Saccharomyces cerevisiae RRD2 (Serine/threonine-protein phosphatase 2A activator 2)

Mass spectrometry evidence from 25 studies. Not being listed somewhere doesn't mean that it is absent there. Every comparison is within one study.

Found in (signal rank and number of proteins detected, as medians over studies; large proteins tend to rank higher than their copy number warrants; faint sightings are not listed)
cultured cells  no. 2200 of 4000 (23 studies, middle half 2000 to 2500)

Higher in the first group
tunicamycin (4 h) vs untreated, in wild-type Saccharomyces cerevisiae cells grown in SCD medium: 2.1× (n=4)
ubc4 deletion vs wild type, in exponentially growing Saccharomyces cerevisiae W303 cells in YEPD medium at 25 °C: 1.4× (n=3)
2 h glycerol at 37°C vs glucose, wild type, in Saccharomyces cerevisiae BY4741 cells: 1.7× (n=4)
desiccated and rehydrated soluble fraction vs total lysate, in clarified lysate of Saccharomyces cerevisiae BY4742 cells from log-phase culture: 2× (n=3)
ethanol vs glucose as carbon source, wild type, in Saccharomyces cerevisiae cells: 1.8× (n=4)

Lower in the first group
2 h recovery vs YPE growth, wild type, in Saccharomyces cerevisiae cells: 1.5× (n=3)